## Tmco3, Transmembrane and coiled-coil domains 3 in Rattus norvegicus

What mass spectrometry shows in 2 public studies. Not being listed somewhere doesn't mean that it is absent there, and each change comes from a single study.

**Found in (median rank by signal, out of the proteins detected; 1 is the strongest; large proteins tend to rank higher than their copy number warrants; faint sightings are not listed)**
INS-1E cells [#3800 of 10000 (1 study)]

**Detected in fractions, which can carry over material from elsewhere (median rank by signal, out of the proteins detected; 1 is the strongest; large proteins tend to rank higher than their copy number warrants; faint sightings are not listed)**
INS-1E cells, membranes [#1900 of 9300 (1 study)]

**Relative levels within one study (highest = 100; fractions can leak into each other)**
fractions of INS-1E cells: membranes 100, whole 39, nucleus 31

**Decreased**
membrane-enriched fraction of rat L6 myoblast cell line differentiated into myotubes; 7-day myotubes vs undifferentiated myoblasts: 1.7-fold (n=3)

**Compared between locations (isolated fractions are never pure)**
Rattus norvegicus INS-1E cells; membrane fraction vs total lysate: 2.2-fold higher (n=3)